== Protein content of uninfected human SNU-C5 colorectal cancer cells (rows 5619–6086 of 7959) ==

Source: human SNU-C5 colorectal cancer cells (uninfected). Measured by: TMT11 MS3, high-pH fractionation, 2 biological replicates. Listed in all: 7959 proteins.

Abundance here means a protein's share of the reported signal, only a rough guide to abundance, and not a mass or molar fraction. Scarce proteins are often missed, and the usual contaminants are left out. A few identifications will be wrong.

gene,description,share (ppm)
STX6,Syntaxin-6,14
PTTG1,Securin,14
EIF4EBP2,Eukaryotic translation initiation factor 4E-binding protein 2,14
CHST14,Carbohydrate sulfotransferase 14,14
CCNL2,Cyclin-L2,14
GBP3,Guanylate-binding protein 3,14
TXNDC15,Thioredoxin domain-containing protein 15,14
GALNT6,Polypeptide N-acetylgalactosaminyltransferase 6,14
PAAF1,Proteasomal ATPase-associated factor 1,14
PLEKHG2,Pleckstrin homology domain-containing family G member 2,14
FAM20B,Glycosaminoglycan xylosylkinase,14
BAK1,Bcl-2 homologous antagonist/killer,14
RAD54L2,Helicase ARIP4,13
RXRB,Retinoic acid receptor RXR-beta,13
WDR59,GATOR2 complex protein WDR59,13
RPUSD3,Mitochondrial mRNA pseudouridine synthase RPUSD3,13
SGO1,Shugoshin 1,13
MTMR9,Myotubularin-related protein 9,13
AP5Z1,AP-5 complex subunit zeta-1,13
ZNF292,Zinc finger protein 292,13
CWC25,Pre-mRNA-splicing factor CWC25 homolog,13
AEBP2,Zinc finger protein AEBP2,13
ATP23,Mitochondrial inner membrane protease ATP23 homolog,13
KHDC4,KH homology domain-containing protein 4,13
PRDM10,PR domain zinc finger protein 10,13
GPR180,Integral membrane protein GPR180,13
DAPK3,Death-associated protein kinase 3,13
B3GNT3,"N-acetyllactosaminide beta-1,3-N-acetylglucosaminyltransferase 3",13
BRWD1,Bromodomain and WD repeat-containing protein 1,13
TADA2B,Transcriptional adapter 2-beta,13
MCUB,"Calcium uniporter regulatory subunit MCUb, mitochondrial",13
MAPKAP1,Target of rapamycin complex 2 subunit MAPKAP1,13
NUDT16,U8 snoRNA-decapping enzyme,13
RNF185,E3 ubiquitin-protein ligase RNF185,13
ABHD5,1-acylglycerol-3-phosphate O-acyltransferase ABHD5,13
B2M,Beta-2-microglobulin,13
SLC7A6OS,Probable RNA polymerase II nuclear localization protein SLC7A6OS,13
ZNF768,Zinc finger protein 768,13
GNG10,Guanine nucleotide-binding protein G(I)/G(S)/G(O) subunit gamma-10,13
DECR2,"Peroxisomal 2,4-dienoyl-CoA reductase [(3E)-enoyl-CoA-producing]",13
SYNJ1,Synaptojanin-1,13
RIOK2,Serine/threonine-protein kinase RIO2,13
ATXN3,Ataxin-3,13
GRK6,G protein-coupled receptor kinase 6,13
IPO13,Importin-13,13
RBX1,E3 ubiquitin-protein ligase RBX1,13
ERF,ETS domain-containing transcription factor ERF,13
PPP1R3D,Protein phosphatase 1 regulatory subunit 3D,13
PLEKHN1,Pleckstrin homology domain-containing family N member 1,13
PAXIP1,PAX-interacting protein 1,13
MOCS2,Molybdopterin synthase catalytic subunit,13
MCUR1,Mitochondrial calcium uniporter regulator 1,13
AP1S1,AP-1 complex subunit sigma-1A,13
WDR13,WD repeat-containing protein 13,13
DHTKD1,2-oxoadipate dehydrogenase complex component E1,13
RBKS,Ribokinase,13
UCKL1,Uridine-cytidine kinase-like 1,13
PRNP,Major prion protein,13
ZNF668,Zinc finger protein 668,13
CEP350,Centrosome-associated protein 350,13
PRRC2B,Protein PRRC2B,13
RFT1,Man(5)GlcNAc(2)-PP-dolichol translocation protein RFT1,13
TMEM30B,Cell cycle control protein 50B,13
C18orf21,UPF0711 protein C18orf21,13
SMURF2,E3 ubiquitin-protein ligase SMURF2,13
SLC37A4,Glucose-6-phosphate exchanger SLC37A4,13
SIGMAR1,Sigma non-opioid intracellular receptor 1,13
SNRPF,Small nuclear ribonucleoprotein F,13
CDC42EP4,Cdc42 effector protein 4,13
RBMX2,"RNA-binding motif protein, X-linked 2",13
MT-ND5,NADH-ubiquinone oxidoreductase chain 5,13
TMEM41A,Transmembrane protein 41A,13
WDR7,WD repeat-containing protein 7,13
GPAM,"Glycerol-3-phosphate acyltransferase 1, mitochondrial",13
BICD1,Protein bicaudal D homolog 1,13
AGAP3,"Arf-GAP with GTPase, ANK repeat and PH domain-containing protein 3",13
ZMYM2,Zinc finger MYM-type protein 2,13
CYSRT1,Cysteine-rich tail protein 1,13
NHS,Actin remodeling regulator NHS,13
ALG9,"Alpha-1,2-mannosyltransferase ALG9",13
BIRC2,Baculoviral IAP repeat-containing protein 2,13
CDK11A,Cyclin-dependent kinase 11A,13
SLC39A11,Zinc transporter ZIP11,13
COBL,Protein cordon-bleu,13
PLLP,Plasmolipin,13
GHDC,GH3 domain-containing protein,13
ASPHD2,Aspartate beta-hydroxylase domain-containing protein 2,12
AMMECR1,Nuclear protein AMMECR1,12
TRAF7,E3 ubiquitin-protein ligase TRAF7,12
ASXL2,Putative Polycomb group protein ASXL2,12
REEP6,Receptor expression-enhancing protein 6,12
FBXO22,F-box only protein 22,12
KXD1,KxDL motif-containing protein 1,12
MYO1F,Unconventional myosin-If,12
VMA12,Vacuolar ATPase assembly protein VMA12,12
TBC1D23,TBC1 domain family member 23,12
TRIM2,Tripartite motif-containing protein 2,12
MOB3A,MOB kinase activator 3A,12
NQO2,Ribosyldihydronicotinamide dehydrogenase [quinone],12
CLCN3,H(+)/Cl(-) exchange transporter 3,12
FBXL20,F-box/LRR-repeat protein 20,12
REEP4,Receptor expression-enhancing protein 4,12
ZNF407,Zinc finger protein 407,12
ARL8A,ADP-ribosylation factor-like protein 8A,12
FAM118B,Protein FAM118B,12
SPIN4,Spindlin-4,12
MRPS21,Small ribosomal subunit protein bS21m,12
TTC39C,Tetratricopeptide repeat protein 39C,12
RNF187,E3 ubiquitin-protein ligase RNF187,12
CD320,CD320 antigen,12
ERCC4,DNA repair endonuclease XPF,12
TUBB8,Tubulin beta-8 chain,12
ZBTB8OS,Protein archease,12
CARD19,Caspase recruitment domain-containing protein 19,12
ARVCF,Splicing regulator ARVCF,12
SLC15A4,Solute carrier family 15 member 4,12
SMARCD1,SWI/SNF-related matrix-associated actin-dependent regulator of chromatin subfamily D member 1,12
DVL3,Segment polarity protein dishevelled homolog DVL-3,12
TAF5L,TAF5-like RNA polymerase II p300/CBP-associated factor-associated factor 65 kDa subunit 5L,12
ZFYVE1,Zinc finger FYVE domain-containing protein 1,12
RPL36AL,Ribosomal protein eL42-like,12
CCDC88A,Girdin,12
VPS37A,Vacuolar protein sorting-associated protein 37A,12
ERCC1,DNA excision repair protein ERCC-1,12
ARL4C,ADP-ribosylation factor-like protein 4C,12
TTF1,Transcription termination factor 1,12
YOD1,Ubiquitin thioesterase OTU1,12
RELB,Transcription factor RelB,12
MICU2,"Calcium uptake protein 2, mitochondrial",12
PLD3,5'-3' exonuclease PLD3,12
KDELR1,ER lumen protein-retaining receptor 1,12
CCM2,Cerebral cavernous malformations 2 protein,12
SLC12A7,Solute carrier family 12 member 7,12
EXT2,Exostosin-2,12
ZWILCH,Protein zwilch homolog,12
KCTD18,BTB/POZ domain-containing protein KCTD18,12
PKNOX1,Homeobox protein PKNOX1,12
RAD54B,DNA repair and recombination protein RAD54B,12
CPS1,"Carbamoyl-phosphate synthase [ammonia], mitochondrial",12
APOBEC3B,DNA dC->dU-editing enzyme APOBEC-3B,12
PALM2AKAP2,PALM2-AKAP2 fusion protein,12
SP110,Sp110 nuclear body protein,12
GTF2H5,General transcription factor IIH subunit 5,12
DLG3,Disks large homolog 3,12
PIGG,"GPI ethanolamine phosphate transferase 2, catalytic subunit",12
PANK2,"Pantothenate kinase 2, mitochondrial",12
C18orf32,UPF0729 protein C18orf32,12
NKAP,NF-kappa-B-activating protein,12
BLOC1S3,Biogenesis of lysosome-related organelles complex 1 subunit 3,12
BAD,Bcl2-associated agonist of cell death,12
WWTR1,WW domain-containing transcription regulator protein 1,12
WDR47,WD repeat-containing protein 47,12
ADAT2,tRNA-specific adenosine deaminase 2,12
CDX2,Homeobox protein CDX-2,12
PIK3AP1,Phosphoinositide 3-kinase adapter protein 1,12
GNPTAB,N-acetylglucosamine-1-phosphotransferase subunits alpha/beta,12
PDK3,"[Pyruvate dehydrogenase (acetyl-transferring)] kinase isozyme 3, mitochondrial",12
PLCB4,"1-phosphatidylinositol 4,5-bisphosphate phosphodiesterase beta-4",12
RNASEH1,Ribonuclease H1,12
SMTN,Smoothelin,12
ZDHHC21,Palmitoyltransferase ZDHHC21,12
SLC30A6,Zinc transporter 6,12
PLEKHM2,Pleckstrin homology domain-containing family M member 2,12
PPCDC,Phosphopantothenoylcysteine decarboxylase,12
RFX5,DNA-binding protein RFX5,12
ASMTL,Probable bifunctional dTTP/UTP pyrophosphatase/methyltransferase protein,12
PRR14L,Protein PRR14L,12
CST3,Cystatin-C,12
PRUNE1,Exopolyphosphatase PRUNE1,12
FRMD8,FERM domain-containing protein 8,12
TNRC6A,Trinucleotide repeat-containing gene 6A protein,12
CSNK1G1,Casein kinase I isoform gamma-1,12
GDAP2,Ganglioside-induced differentiation-associated protein 2,12
NME6,Nucleoside diphosphate kinase 6,12
KDM4A,Lysine-specific demethylase 4A,12
FAM8A1,Protein FAM8A1,12
SLC25A46,Mitochondrial outer membrane protein SLC25A46,12
ZNF593,Zinc finger protein 593,12
GGNBP2,Gametogenetin-binding protein 2,12
PRKCZ,Protein kinase C zeta type,12
SDR39U1,Epimerase family protein SDR39U1,12
SNAPC1,snRNA-activating protein complex subunit 1,12
GAS6,Growth arrest-specific protein 6,12
APOBEC3F,DNA dC->dU-editing enzyme APOBEC-3F,12
TMEM41B,Transmembrane protein 41B,12
CDYL,Chromodomain Y-like protein,12
SIGIRR,Single Ig IL-1-related receptor,11
RNPC3,RNA-binding region-containing protein 3,11
TTL,Tubulin--tyrosine ligase,11
VMA22,Vacuolar ATPase assembly protein VMA22,11
WDR91,WD repeat-containing protein 91,11
RABAC1,Prenylated Rab acceptor protein 1,11
ICMT,Protein-S-isoprenylcysteine O-methyltransferase,11
DHRS3,Short-chain dehydrogenase/reductase 3,11
NUS1,Dehydrodolichyl diphosphate synthase complex subunit NUS1,11
MYBL2,Myb-related protein B,11
KATNB1,Katanin p80 WD40 repeat-containing subunit B1,11
RNF138,E3 ubiquitin-protein ligase RNF138,11
RPL26L1,Ribosomal protein uL24-like,11
ARAP3,"Arf-GAP with Rho-GAP domain, ANK repeat and PH domain-containing protein 3",11
USP6NL,USP6 N-terminal-like protein,11
FLVCR1,Choline/ethanolamine transporter FLVCR1,11
BCL7C,B-cell CLL/lymphoma 7 protein family member C,11
C6orf47,Uncharacterized protein C6orf47,11
TIMM17A,Mitochondrial import inner membrane translocase subunit Tim17-A,11
JAG1,Protein jagged-1,11
BCL7B,B-cell CLL/lymphoma 7 protein family member B,11
DPM3,Dolichol-phosphate mannosyltransferase subunit 3,11
HIKESHI,Protein Hikeshi,11
STIL,SCL-interrupting locus protein,11
LARP1B,La-related protein 1B,11
PPOX,Protoporphyrinogen oxidase,11
KIAA0319L,Dyslexia-associated protein KIAA0319-like protein,11
TMEM97,Sigma intracellular receptor 2,11
MLST8,Target of rapamycin complex subunit LST8,11
ACTR3B,Actin-related protein 3B,11
AKAP17A,A-kinase anchor protein 17A,11
PTPRG,Receptor-type tyrosine-protein phosphatase gamma,11
GAS2L3,GAS2-like protein 3,11
BRAF,Serine/threonine-protein kinase B-raf,11
SH3D19,SH3 domain-containing protein 19,11
DPY30,Protein dpy-30 homolog,11
FN1,Fibronectin,11
CENPQ,Centromere protein Q,11
NCOA3,Nuclear receptor coactivator 3,11
MSANTD2,Myb/SANT-like DNA-binding domain-containing protein 2,11
HSCB,Iron-sulfur cluster co-chaperone protein HscB,11
AP4B1,AP-4 complex subunit beta-1,11
ABCB6,ATP-binding cassette sub-family B member 6,11
AMN1,Protein AMN1 homolog,11
TGIF1,Homeobox protein TGIF1,11
SESN2,Sestrin-2,11
HPDL,4-hydroxyphenylpyruvate dioxygenase-like protein,11
PPP1R12C,Protein phosphatase 1 regulatory subunit 12C,11
ANKIB1,Ankyrin repeat and IBR domain-containing protein 1,11
OMA1,"Metalloendopeptidase OMA1, mitochondrial",11
CLTCL1,Clathrin heavy chain 2,11
IMPACT,Protein IMPACT,11
ZFP37,Zinc finger protein 37 homolog,11
WASHC2A,WASH complex subunit 2A,11
ZNF776,Zinc finger protein 776,11
COX7A2,"Cytochrome c oxidase subunit 7A2, mitochondrial",11
DCUN1D4,DCN1-like protein 4,11
MTRF1,"Peptide chain release factor 1, mitochondrial",11
D2HGDH,"D-2-hydroxyglutarate dehydrogenase, mitochondrial",11
BTBD1,BTB/POZ domain-containing protein 1,11
MCAM,Cell surface glycoprotein MUC18,11
TTPAL,Alpha-tocopherol transfer protein-like,11
GPR108,Protein GPR108,11
BAZ2B,Bromodomain adjacent to zinc finger domain protein 2B,11
HNRNPCL1,Heterogeneous nuclear ribonucleoprotein C-like 1,11
RNF169,E3 ubiquitin-protein ligase RNF169,11
BCKDK,Branched-chain alpha-ketoacid dehydrogenase kinase,11
MTMR10,Myotubularin-related protein 10,11
STX16,Syntaxin-16,11
FBXL6,F-box/LRR-repeat protein 6,11
TNRC18,Trinucleotide repeat-containing gene 18 protein,11
L3MBTL3,Lethal(3)malignant brain tumor-like protein 3,11
MRPL52,Large ribosomal subunit protein mL52,11
CTDSP1,Carboxy-terminal domain RNA polymerase II polypeptide A small phosphatase 1,11
MED19,Mediator of RNA polymerase II transcription subunit 19,11
METTL17,"Ribosome assembly protein METTL17, mitochondrial",11
POMGNT1,"Protein O-linked-mannose beta-1,2-N-acetylglucosaminyltransferase 1",11
TBC1D30,TBC1 domain family member 30,11
LRSAM1,E3 ubiquitin-protein ligase LRSAM1,11
LDAH,Lipid droplet-associated hydrolase,11
B3GAT3,Galactosylgalactosylxylosylprotein 3-beta-glucuronosyltransferase 3,11
TOP3A,DNA topoisomerase 3-alpha,11
BCAS3,BCAS3 microtubule associated cell migration factor,11
BORCS7,BLOC-1-related complex subunit 7,11
OGFRL1,Opioid growth factor receptor-like protein 1,11
SRR,Serine racemase,11
MUC1,Mucin-1,11
SFT2D2,Vesicle transport protein SFT2B,11
TMEM14C,Transmembrane protein 14C,11
NANP,N-acylneuraminate-9-phosphatase,11
KDM6A,Lysine-specific demethylase 6A,11
BLTP3B,Bridge-like lipid transfer protein family member 3B,11
E2F4,Transcription factor E2F4,11
ANKS6,Ankyrin repeat and SAM domain-containing protein 6,11
PNKD,Probable thioesterase PNKD,11
TAF2,Transcription initiation factor TFIID subunit 2,11
MALSU1,Mitochondrial assembly of ribosomal large subunit protein 1,11
KIF13A,Kinesin-like protein KIF13A,11
TRPC4AP,Short transient receptor potential channel 4-associated protein,11
AGPAT1,1-acyl-sn-glycerol-3-phosphate acyltransferase alpha,11
NECTIN1,Nectin-1,11
PAGR1,PAXIP1-associated glutamate-rich protein 1,11
ENG,Endoglin,11
CFAP97,Cilia- and flagella-associated protein 97,11
SIRT2,NAD-dependent protein deacetylase sirtuin-2,10
IGFBP6,Insulin-like growth factor-binding protein 6,10
TGFB1,Transforming growth factor beta-1 proprotein,10
ZCCHC17,Zinc finger CCHC domain-containing protein 17,10
FIGNL1,Fidgetin-like protein 1,10
TACO1,Translational activator of cytochrome c oxidase 1,10
YAE1,Protein YAE1 homolog,10
IL6ST,Interleukin-6 receptor subunit beta,10
KCNN4,Intermediate conductance calcium-activated potassium channel protein 4,10
GALNT10,Polypeptide N-acetylgalactosaminyltransferase 10,10
SP4,Transcription factor Sp4,10
DCAF15,DDB1- and CUL4-associated factor 15,10
TTC9,Tetratricopeptide repeat protein 9A,10
GPATCH1,G patch domain-containing protein 1,10
RAB4A,Ras-related protein Rab-4A,10
RESF1,Retroelement silencing factor 1,10
RWDD4,RWD domain-containing protein 4,10
ASNSD1,Asparagine synthetase domain-containing protein 1,10
AGFG2,Arf-GAP domain and FG repeat-containing protein 2,10
HPCAL4,Hippocalcin-like protein 4,10
MTMR3,"Phosphatidylinositol-3,5-bisphosphate 3-phosphatase MTMR3",10
ALKBH2,DNA oxidative demethylase ALKBH2,10
EPC1,Enhancer of polycomb homolog 1,10
MAN1A1,"Mannosyl-oligosaccharide 1,2-alpha-mannosidase IA",10
CCNT2,Cyclin-T2,10
ZNF485,Zinc finger protein 485,10
MRPL55,Large ribosomal subunit protein mL55,10
ASXL1,Polycomb group protein ASXL1,10
MICA,MHC class I polypeptide-related sequence A,10
TRAPPC9,Trafficking protein particle complex subunit 9,10
FASTKD3,"FAST kinase domain-containing protein 3, mitochondrial",10
DEGS1,Sphingolipid delta(4)-desaturase DES1,10
C19orf25,UPF0449 protein C19orf25,10
ZNF329,Zinc finger protein 329,10
SNX11,Sorting nexin-11,10
TOM1L2,TOM1-like protein 2,10
PTPN14,Tyrosine-protein phosphatase non-receptor type 14,10
MBIP,MAP3K12-binding inhibitory protein 1,10
CLDN1,Claudin-1,10
NME2P1,Putative nucleoside diphosphate kinase,10
WWOX,WW domain-containing oxidoreductase,10
TFE3,Transcription factor E3,10
ATP5MF,"ATP synthase F(0) complex subunit f, mitochondrial",10
ELP5,Elongator complex protein 5,10
POLR3H,DNA-directed RNA polymerase III subunit RPC8,10
AP1AR,AP-1 complex-associated regulatory protein,10
TMEM59,Transmembrane protein 59,10
TSEN15,tRNA-splicing endonuclease subunit Sen15,10
IQSEC1,IQ motif and SEC7 domain-containing protein 1,10
GPATCH2,G patch domain-containing protein 2,10
DPH5,Diphthine methyl ester synthase,10
ZCCHC7,Zinc finger CCHC domain-containing protein 7,10
TTYH2,Protein tweety homolog 2,10
MAFG,Transcription factor MafG,10
MED31,Mediator of RNA polymerase II transcription subunit 31,10
DDX11L8,Putative ATP-dependent DNA helicase DDX11-like protein 8,10
FOXP4,Forkhead box protein P4,10
TMPPE,Transmembrane protein with metallophosphoesterase domain,10
RAB3A,Ras-related protein Rab-3A,10
MZT2A,Mitotic-spindle organizing protein 2A,10
RBMXL1,"RNA binding motif protein, X-linked-like-1",10
INPP5B,"Type II inositol 1,4,5-trisphosphate 5-phosphatase",10
ACTBL2,Beta-actin-like protein 2,10
TRPV2,Transient receptor potential cation channel subfamily V member 2,10
PDCD7,Programmed cell death protein 7,10
UBE2J2,Ubiquitin-conjugating enzyme E2 J2,10
MTCL2,Microtubule cross-linking factor 2,10
ZNF131,Zinc finger protein 131,10
GCH1,GTP cyclohydrolase 1,10
TUBB6,Tubulin beta-6 chain,10
CENPN,Centromere protein N,10
MTHFD2L,"Bifunctional methylenetetrahydrofolate dehydrogenase/cyclohydrolase 2, mitochondrial",10
MAD2L1BP,MAD2L1-binding protein,10
RANBP10,Ran-binding protein 10,10
SDHAF3,"Succinate dehydrogenase assembly factor 3, mitochondrial",10
NKIRAS2,NF-kappa-B inhibitor-interacting Ras-like protein 2,10
MRM2,"rRNA methyltransferase 2, mitochondrial",10
ASH1L,Histone-lysine N-methyltransferase ASH1L,10
AMBRA1,Activating molecule in BECN1-regulated autophagy protein 1,9.9
LIMCH1,LIM and calponin homology domains-containing protein 1,9.9
RNF34,E3 ubiquitin-protein ligase RNF34,9.9
KCTD3,BTB/POZ domain-containing protein KCTD3,9.9
MAB21L4,Protein mab-21-like 4,9.9
SULT1A4,Sulfotransferase 1A4,9.9
CRYL1,Lambda-crystallin homolog,9.9
NEK3,Serine/threonine-protein kinase Nek3,9.9
PLEKHA7,Pleckstrin homology domain-containing family A member 7,9.9
VAMP2,Vesicle-associated membrane protein 2,9.9
KLHL7,Kelch-like protein 7,9.9
INO80B,INO80 complex subunit B,9.9
PLIN2,Perilipin-2,9.9
DGKH,Diacylglycerol kinase eta,9.8
CTNNAL1,Alpha-catulin,9.8
LTBP3,Latent-transforming growth factor beta-binding protein 3,9.8
GMIP,GEM-interacting protein,9.8
SELENOK,Selenoprotein K,9.8
UBN2,Ubinuclein-2,9.8
MAP2K7,Dual specificity mitogen-activated protein kinase kinase 7,9.8
GRAMD4,GRAM domain-containing protein 4,9.8
ALS2,Alsin,9.8
GALC,Galactocerebrosidase,9.8
GPN2,GPN-loop GTPase 2,9.8
GAA,Lysosomal alpha-glucosidase,9.8
IFI30,Gamma-interferon-inducible lysosomal thiol reductase,9.8
KANSL2,KAT8 regulatory NSL complex subunit 2,9.7
BMI1,Polycomb complex protein BMI-1,9.7
PHKG2,"Phosphorylase b kinase gamma catalytic chain, liver/testis isoform",9.7
TRIML2,Probable E3 ubiquitin-protein ligase TRIML2,9.7
NFIB,Nuclear factor 1 B-type,9.7
ATF7,Cyclic AMP-dependent transcription factor ATF-7,9.7
ANKRD40,Ankyrin repeat domain-containing protein 40,9.7
TRABD,TraB domain-containing protein,9.7
AASS,"Alpha-aminoadipic semialdehyde synthase, mitochondrial",9.7
MAST4,Microtubule-associated serine/threonine-protein kinase 4,9.7
THADA,tRNA (32-2'-O)-methyltransferase regulator THADA,9.7
SLC9A6,Sodium/hydrogen exchanger 6,9.7
FCHSD1,F-BAR and double SH3 domains protein 1,9.6
BRCA1,Breast cancer type 1 susceptibility protein,9.6
MBD4,Methyl-CpG-binding domain protein 4,9.6
FBXW4,F-box/WD repeat-containing protein 4,9.6
HMG20B,SWI/SNF-related matrix-associated actin-dependent regulator of chromatin subfamily E member 1-related,9.6
ZNF217,Zinc finger protein 217,9.6
RHOBTB3,Rho-related BTB domain-containing protein 3,9.6
MBTPS1,Membrane-bound transcription factor site-1 protease,9.6
NR2F6,Nuclear receptor subfamily 2 group F member 6,9.6
FANCA,Fanconi anemia group A protein,9.5
CRIPT,Cysteine-rich PDZ-binding protein,9.5
HSD17B7,3-keto-steroid reductase/17-beta-hydroxysteroid dehydrogenase 7,9.5
N4BP2L2,NEDD4-binding protein 2-like 2,9.5
NEK1,Serine/threonine-protein kinase Nek1,9.5
NCOA4,Nuclear receptor coactivator 4,9.5
DAAM1,Disheveled-associated activator of morphogenesis 1,9.5
TRAPPC1,Trafficking protein particle complex subunit 1,9.5
RFXAP,Regulatory factor X-associated protein,9.5
KHK,Ketohexokinase,9.5
PPP1CC,Serine/threonine-protein phosphatase PP1-gamma catalytic subunit,9.5
TMEM177,Transmembrane protein 177,9.5
MT-ND1,NADH-ubiquinone oxidoreductase chain 1,9.5
TRAF6,TNF receptor-associated factor 6,9.4
ZNF691,Zinc finger protein 691,9.4
EBP,"3-beta-hydroxysteroid-Delta(8),Delta(7)-isomerase",9.4
RNF13,E3 ubiquitin-protein ligase RNF13,9.4
TSTD1,Thiosulfate:glutathione sulfurtransferase,9.4
LIN9,Protein lin-9 homolog,9.4
YBEY,Endoribonuclease YbeY,9.4
RAB28,Ras-related protein Rab-28,9.4
SORL1,Sortilin-related receptor,9.4
SLC12A6,Solute carrier family 12 member 6,9.4
ENTPD6,Ectonucleoside triphosphate diphosphohydrolase 6,9.4
ZNF644,Zinc finger protein 644,9.4
XPR1,Solute carrier family 53 member 1,9.4
DIP2A,Disco-interacting protein 2 homolog A,9.3
LETMD1,LETM1 domain-containing protein 1,9.3
VGLL4,Transcription cofactor vestigial-like protein 4,9.3
RGS3,Regulator of G-protein signaling 3,9.3
FRAS1,Extracellular matrix organizing protein FRAS1,9.3
MELTF,Melanotransferrin,9.3
MAN2A2,Alpha-mannosidase 2x,9.3
EEF2KMT,Protein-lysine N-methyltransferase EEF2KMT,9.3
ANKRD13A,Ankyrin repeat domain-containing protein 13A,9.3
ULK3,Serine/threonine-protein kinase ULK3,9.3
IFT20,Intraflagellar transport protein 20 homolog,9.3
EGR1,Early growth response protein 1,9.2
ISOC2,Isochorismatase domain-containing protein 2,9.2
DMAC2L,"ATP synthase subunit s, mitochondrial",9.2
CAPRIN2,Caprin-2,9.2
RNF128,E3 ubiquitin-protein ligase RNF128,9.2
MAGI1,"Membrane-associated guanylate kinase, WW and PDZ domain-containing protein 1",9.2
TWNK,Twinkle mtDNA helicase,9.2
KIF5A,Kinesin heavy chain isoform 5A,9.2
ZDHHC17,Palmitoyltransferase ZDHHC17,9.2
CPTP,Ceramide-1-phosphate transfer protein,9.2
CEP44,Centrosomal protein of 44 kDa,9.2
RALGAPA2,Ral GTPase-activating protein subunit alpha-2,9.1
PERP,p53 apoptosis effector related to PMP-22,9.1
COX14,Cytochrome c oxidase assembly protein COX14,9.1
ANKRD39,Ankyrin repeat domain-containing protein 39,9.1
LDLRAP1,Low density lipoprotein receptor adapter protein 1,9.1